# Vars1 – Valine--tRNA ligase, Mus musculus (entries 1 to 254 of 508)

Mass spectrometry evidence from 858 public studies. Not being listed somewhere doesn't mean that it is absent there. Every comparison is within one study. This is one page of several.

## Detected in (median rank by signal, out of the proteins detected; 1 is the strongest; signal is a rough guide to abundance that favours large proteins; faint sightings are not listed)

B16-F10 cells  rank 50 of 7400 (1 study)
reticulocytes  rank 27 of 2000 (1 study)
activated B cells  rank 72 of 7800 (2 studies, 34 to 110)
activated CD4+ T cells  rank 63 of 4600 (2 studies, 50 to 76)
LM3 cells  rank 73 of 5800 (1 study)
Th2 cells  rank 84 of 7200 (2 studies, 39 to 130)
induced regulatory T cells  rank 64 of 3800 (1 study)
spermatocytes  rank 89 of 7000 (1 study)
lacrimal gland  rank 45 of 1500 (1 study)
spermatogonia  rank 92 of 5900 (2 studies, 75 to 110)
dendritic cells  rank 29 of 560 (1 study)
spleen B cells  rank 96 of 5900 (2 studies, 84 to 110)
LLC cells  rank 98 of 5500 (1 study)
cortical thymic epithelial cells  rank 75 of 2900 (1 study)
alveolar type 2 cells  rank 85 of 3700 (1 study)
bone marrow pro/pre-B cells  rank 92 of 4200 (1 study)
fibroblasts  rank 120 of 6400 (2 studies, 86 to 150)
activated splenocytes  rank 110 of 5000 (1 study)
KPK cells  rank 95 of 3700 (1 study)
proximal colon  rank 120 of 5900 (1 study)
TtT/GF cells  rank 72 of 2000 (1 study)
Ba/F3 cells  rank 120 of 4900 (3 studies, 88 to 160)
distal colon  rank 140 of 6000 (1 study)
cytotoxic T cells  rank 140 of 6600 (5 studies, 110 to 210)
MutuDC cells  rank 140 of 6400 (1 study)
muscle satellite cells  rank 95 of 2700 (1 study)
KP-1 cells  rank 110 of 3600 (1 study)
AML cells  rank 140 of 5600 (1 study)
skin fibroblasts  rank 140 of 5400 (1 study)
lineage-negative bone marrow cells  rank 120 of 4000 (1 study)
E0771 cells  rank 150 of 6000 (1 study)
hepatocellular carcinoma tumor  rank 67 of 1100 (1 study)
retinal progenitor cells  rank 150 of 4700 (1 study)
head  rank 160 of 5800 (1 study)
trachea  rank 77 of 1300 (1 study)
embryo head  rank 190 of 7400 (1 study)
MPC3 cells  rank 110 of 2500 (1 study)
B16 cells  rank 170 of 5600 (1 study)
blood progenitor cells  rank 210 of 8300 (1 study)
lymph node T cells  rank 190 of 7000 (1 study)
lung adenocarcinoma cells  rank 170 of 5500 (1 study)
Th17 cells  rank 160 of 4600 (2 studies, 130 to 180)
bone marrow inflammatory monocytes  rank 200 of 6700 (1 study)
CT26 cells  rank 110 of 2100 (1 study)
lung fibroblasts  rank 220 of 7100 (1 study)
spinal cord neural stem cells  rank 190 of 5400 (1 study)
peritoneal exudate cells  rank 190 of 4700 (1 study)
T-cell blasts  rank 180 of 4100 (1 study)
preCFU-E bone marrow progenitors  rank 190 of 4400 (1 study)
peritoneal mast cells  rank 200 of 4700 (1 study)
neocortex  rank 210 of 5100 (1 study)
CLU177 cells  rank 190 of 4100 (1 study)
Pfa1 cells  rank 190 of 4100 (1 study)
preMegE bone marrow progenitors  rank 200 of 4200 (1 study)
marginal zone B cells  rank 220 of 4900 (1 study)
kidney medullary cells  rank 210 of 4200 (1 study)
splenic marginal zone B cells  rank 220 of 4900 (1 study)
EpH4 cells  rank 140 of 1800 (1 study)
iKras PDAC cells  rank 240 of 5100 (1 study)
NCU10K cells  rank 200 of 3600 (1 study)
immortalized macrophages  rank 200 of 3400 (2 studies, 170 to 220)
gastruloids  rank 240 of 5000 (1 study)
IMG microglial cells  rank 300 of 7700 (2 studies, 240 to 370)
dorsal root ganglion  rank 310 of 7900 (3 studies, 300 to 320)
pancreas  rank 300 of 7000 (3 studies, 210 to 330)
bone marrow monocytes  rank 230 of 4100 (1 study)
Hoxb8-FL cells  rank 180 of 2600 (1 study)
bEnd.3 cells  rank 260 of 5300 (2 studies, 240 to 280)
Hoxb8 progenitor cells  rank 250 of 4800 (1 study)
Neuro-2a cells  rank 280 of 5200 (4 studies, 150 to 430)
NIH-3T3 cells  rank 260 of 4300 (9 studies, middle half 200 to 290)
dorsal root ganglion macrophages  rank 170 of 1900 (1 study)
lung tumor  rank 290 of 5000 (2 studies, 160 to 420)
Paneth cells (Mus musculus with Salmonella enterica)  rank 280 of 4600 (1 study)
BV-2 cells  rank 320 of 6000 (5 studies, 300 to 790)
natural killer cells  rank 280 of 4600 (2 studies, 260 to 300)
tenocytes  rank 330 of 6200 (1 study)
RAW264.7 cells  rank 290 of 4900 (5 studies, 170 to 390)
neuroblastoma tumor  rank 380 of 8200 (2 studies, 310 to 460)
thymus  rank 380 of 7800 (3 studies, 140 to 430)
Paneth cells  rank 290 of 4600 (1 study)
CD8+ T cells  rank 340 of 6500 (15 studies, middle half 220 to 480)
naive CD8+ T cells  rank 300 of 4700 (2 studies, 240 to 360)
fetal liver HSPCs  rank 260 of 3800 (1 study)
cortical neurons (Mus musculus with West Nile virus)  rank 300 of 4800 (1 study)
cardiac endothelial cells  rank 200 of 2100 (1 study)
tail tendon  rank 210 of 2300 (1 study)
B cells  rank 300 of 4700 (2 studies, 92 to 520)
sperm  rank 290 of 4200 (3 studies, 140 to 710)
preosteoclasts  rank 330 of 5600 (1 study)
embryonic fibroblasts  rank 310 of 4800 (26 studies, middle half 220 to 540)
colon epithelial cells  rank 310 of 4700 (5 studies, 110 to 590)
pericytes  rank 320 of 5000 (1 study)
intestinal organoids  rank 320 of 4600 (3 studies, 170 to 330)
leukemia stem cells  rank 360 of 6100 (2 studies, 300 to 430)
colon epithelium (Mus musculus with Citrobacter rodentium)  rank 380 of 6300 (1 study)
blood basophils  rank 290 of 3700 (1 study)
RAW264.7 cells (Mus musculus with Streptococcus suis)  rank 250 of 2800 (1 study)
spleen  rank 390 of 6600 (11 studies, middle half 180 to 440)
cortical projection neurons  rank 180 of 1400 (1 study)
activated T cells  rank 230 of 2300 (1 study)
neural progenitor cells  rank 240 of 2400 (3 studies, 170 to 350)
sublingual gland  rank 310 of 3900 (1 study)
testis  rank 370 of 5500 (8 studies, middle half 280 to 430)
AML12 cells  rank 370 of 5600 (2 studies, 280 to 460)
submandibular gland  rank 310 of 3900 (1 study)
MC3T3 cells  rank 110 of 480 (1 study)
abscess interface (Mus musculus with Staphylococcus aureus)  rank 240 of 2200 (1 study)
gastric epithelial cells  rank 340 of 4400 (1 study)
PMJ2-R cells  rank 100 of 370 (1 study)
spinal cord stem cell cultures  rank 370 of 4900 (1 study)
T cells  rank 380 of 5100 (4 studies, 350 to 620)
osteoclasts  rank 310 of 3400 (1 study)
MEF cells  rank 380 of 5100 (1 study)
granulosa cells  rank 300 of 3200 (1 study)
cortical cultures (Mus musculus with Human alphaherpesvirus 1)  rank 340 of 4100 (1 study)
embryonic stem cells  rank 380 of 4900 (26 studies, middle half 260 to 630)
C2C12 cells  rank 420 of 6100 (2 studies, 300 to 550)
lung tumor-derived cells  rank 230 of 1800 (1 study)
lens fiber cells  rank 260 of 2300 (1 study)
naive CD4+ T cells  rank 330 of 3500 (4 studies, 170 to 630)
reprogrammed hepatocytes  rank 350 of 3800 (1 study)
forepaw  rank 340 of 3500 (1 study)
Hepa 1-6 cells  rank 510 of 7800 (1 study)
lung neutrophils  rank 360 of 4000 (2 studies, 230 to 500)
liver endothelial cells  rank 380 of 4100 (1 study)
diaphragm  rank 470 of 6100 (1 study)
colon (Mus musculus with Citrobacter rodentium)  rank 420 of 4700 (1 study)
bone marrow neutrophils  rank 380 of 4000 (3 studies, 190 to 1100)
plantaris muscle  rank 100 of 300 (1 study)
CD4+ T cells  rank 480 of 6100 (9 studies, middle half 350 to 490)
back skin  rank 370 of 3600 (1 study)
liver sinusoidal endothelial cells  rank 500 of 6500 (1 study)
round spermatids  rank 490 of 6100 (2 studies, 380 to 610)
lens  rank 350 of 3100 (2 studies, 320 to 390)
Y1 cells  rank 370 of 3400 (1 study)
cancer-associated fibroblasts  rank 480 of 5500 (1 study)
pancreatic cancer organoids  rank 460 of 5100 (1 study)
CGR8 cells  rank 510 of 6000 (1 study)
embryonic cerebral cortex  rank 510 of 6200 (2 studies, 470 to 550)
glomeruli  rank 650 of 9700 (1 study)
Pfa1 embryonic fibroblasts  rank 290 of 1900 (1 study)
cecum  rank 430 of 4200 (1 study)
small intestine  rank 480 of 5200 (3 studies, 380 to 1300)
BMA3.1A7 cells  rank 500 of 5500 (1 study)
pancreatic islets  rank 510 of 5700 (6 studies, 230 to 850)
mast cells  rank 550 of 6600 (1 study)
pancreatic cancer cells  rank 570 of 7100 (1 study)
bone marrow  rank 450 of 4400 (4 studies, 330 to 550)
mIMCD-3 cells  rank 490 of 5100 (2 studies, 250 to 730)
LSK hematopoietic stem and progenitor cells  rank 270 of 1500 (1 study)
mammary tumor cells  rank 360 of 2800 (2 studies, 140 to 590)
colon crypt stem cells  rank 280 of 1600 (1 study)
pre-B cells  rank 380 of 3000 (2 studies, 110 to 650)
spinal cord macrophages  rank 650 of 8400 (1 study)
primary myoblasts  rank 510 of 5000 (2 studies, 460 to 550)
muscle stem cells  rank 550 of 5900 (2 studies, 420 to 690)
RIL-175 cells  rank 320 of 1900 (1 study)
lymph node fibroblastic reticular cells  rank 380 of 2800 (1 study)
podocytes  rank 540 of 5500 (2 studies, 370 to 710)
J774A.1 cells  rank 570 of 5900 (1 study)
kidney abscess (Mus musculus with Staphylococcus aureus)  rank 340 of 2100 (1 study)
colon absorptive progenitor cells  rank 300 of 1600 (1 study)
hematopoietic progenitor cells  rank 610 of 6600 (1 study)
immortalized bone marrow-derived macrophages  rank 510 of 4400 (5 studies, 160 to 720)
cardiac outflow tract  rank 630 of 6200 (1 study)
splenic CD4+ T cells  rank 330 of 1700 (1 study)
calvaria  rank 550 of 4600 (1 study)
γδT17 cells  rank 640 of 6100 (1 study)
Hoxb8-derived neutrophils  rank 520 of 3900 (1 study)
ovary  rank 690 of 6900 (2 studies, 450 to 930)
neural stem cells  rank 500 of 3600 (4 studies, 280 to 660)
jejunum  rank 580 of 4500 (4 studies, 450 to 1400)
colon secretory progenitor cells  rank 290 of 1100 (1 study)
pluripotent stem cells  rank 730 of 7000 (1 study)
glomerular endothelial cells  rank 560 of 4000 (1 study)
hippocampal CA pyramidal cell layer  rank 540 of 3800 (1 study)
colon enterocytes  rank 350 of 1500 (1 study)
microglia  rank 680 of 5600 (10 studies, middle half 590 to 1000)
forearm bone  rank 740 of 6400 (1 study)
pancreatic epithelial cells  rank 680 of 5400 (1 study)
cortical cultures  rank 480 of 2700 (2 studies, 400 to 560)
forebrain excitatory neurons  rank 640 of 4700 (1 study)
bone marrow stromal cells  rank 270 of 800 (1 study)
liver  rank 640 of 4500 (87 studies, middle half 450 to 920)
adipose tissue  rank 770 of 6500 (1 study)
colon  rank 550 of 3300 (12 studies, middle half 350 to 670)
paw skin  rank 800 of 6900 (2 studies, 600 to 990)
medial prefrontal cortex  rank 470 of 2400 (1 study)
muscle  rank 450 of 2200 (2 studies, 420 to 480)
pelvis  rank 760 of 6100 (1 study)
hippocampal slice culture  rank 410 of 1800 (1 study)
cortico-hippocampal neurons  rank 610 of 3800 (1 study)
stomach  rank 880 of 7700 (3 studies, 730 to 1200)
triceps brachii muscle  rank 450 of 2000 (1 study)
small cell lung cancer cells  rank 770 of 5700 (1 study)
rectus femoris muscle  rank 530 of 2700 (1 study)
hippocampal neurons  rank 880 of 7300 (2 studies, 590 to 1200)
intestinal epithelial cells  rank 910 of 7300 (1 study)
neural retina  rank 840 of 6200 (2 studies, 680 to 1000)
prefrontal cortex  rank 760 of 5100 (3 studies, 740 to 820)
alveolar macrophages  rank 680 of 4000 (1 study)
femur  rank 860 of 6200 (1 study)
cortical neurons  rank 760 of 4900 (9 studies, middle half 480 to 1000)
mini-oocytes  rank 850 of 6000 (1 study)
embryo  rank 820 of 5400 (2 studies, 180 to 1500)
prostate  rank 620 of 3100 (2 studies, 460 to 780)
C2C12 myoblasts  rank 460 of 1700 (1 study)
thoracic aorta  rank 750 of 4400 (2 studies, 410 to 1100)
GT1-7 cells  rank 690 of 3700 (1 study)
blood myeloid cells  rank 890 of 6000 (1 study)
primary neurons  rank 1100 of 9200 (1 study)
lung  rank 880 of 5700 (19 studies, middle half 570 to 1100)
midbrain  rank 830 of 5100 (1 study)
ileum (Mus musculus with Schistosoma mansoni)  rank 380 of 1100 (1 study)
colon tuft cells  rank 340 of 830 (1 study)
monocytic MDSCs  rank 510 of 1900 (1 study)
intestinal crypt (Paneth cell-enriched)  rank 370 of 1000 (1 study)
saliva  rank 620 of 2700 (1 study)
spleen T cells  rank 690 of 3300 (1 study)
hepatocytes  rank 970 of 6600 (3 studies, 250 to 1300)
small intestine epithelium  rank 790 of 4200 (2 studies, 670 to 910)
astrocytes  rank 1000 of 6800 (2 studies, 180 to 1800)
3T3-L1 adipocytes  rank 660 of 3000 (1 study)
intestine  rank 960 of 6000 (4 studies, 300 to 2200)
tendon  rank 670 of 3000 (2 studies, 420 to 920)
peritoneal macrophages  rank 1000 of 6800 (1 study)
kidney glomerulus  rank 1200 of 8800 (1 study)
hematopoietic stem cells  rank 490 of 1500 (3 studies, 81 to 660)
kidney cortex  rank 530 of 1800 (1 study)
olfactory bulb  rank 750 of 3600 (3 studies, 690 to 1100)
blastocyst  rank 830 of 4300 (4 studies, 520 to 1100)
calvarial osteoblasts  rank 880 of 4800 (1 study)
ileum  rank 500 of 1600 (3 studies, 110 to 800)
bone marrow-derived macrophages  rank 770 of 3500 (12 studies, middle half 460 to 1000)
forebrain  rank 890 of 4700 (2 studies, 710 to 1100)
frontal cortex  rank 960 of 5400 (2 studies, 680 to 1300)
Hoxb8-derived macrophages  rank 950 of 5100 (2 studies, 910 to 980)
colonic mucus  rank 520 of 1500 (1 study)
glomerulus  rank 860 of 4200 (5 studies, 680 to 2000)
ventral tegmental area  rank 770 of 3200 (1 study)
dentate gyrus granule cell layer  rank 840 of 3700 (1 study)
type II pneumocytes  rank 550 of 1600 (1 study)
pulmonary artery smooth muscle cells  rank 650 of 2200 (1 study)
brain  rank 950 of 4700 (42 studies, middle half 740 to 1300)
cultured microglia  rank 1200 of 7000 (1 study)
mesangial cells  rank 830 of 3500 (1 study)
C2C12 myotubes  rank 860 of 3700 (4 studies, 130 to 1100)
inhibitory forebrain neurons  rank 870 of 3800 (1 study)
kidney  rank 1000 of 5200 (22 studies, middle half 770 to 1200)
MIN6 cells  rank 1100 of 5600 (2 studies, 510 to 1700)
primary hepatocytes  rank 1000 of 4900 (2 studies, 780 to 1200)
cortical GFP-negative cells  rank 920 of 3900 (2 studies, 860 to 990)
left atrium  rank 1100 of 5300 (2 studies, 1000 to 1100)